Bacillus subtilis ywlE Protein-arginine-phosphatase

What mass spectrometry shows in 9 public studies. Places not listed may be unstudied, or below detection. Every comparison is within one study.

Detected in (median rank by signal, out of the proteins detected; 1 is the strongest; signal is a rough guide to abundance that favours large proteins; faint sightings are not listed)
• spores | rank 720 of 1300 (1 study)
• spores and germinating cells | rank 780 of 1500 (1 study)
• cultured cells | rank 860 of 1700 (6 studies, 500 to 990)
• pellicle biofilm | rank 1300 of 2500 (1 study)

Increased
• 20 h vs 8 h of biofilm growth — pellicle biofilm of Bacillus subtilis NCIB 3610 — 1.6-fold (n=3)
• 32 h vs 8 h of biofilm growth — pellicle biofilm of Bacillus subtilis NCIB 3610 — 1.8-fold (n=3)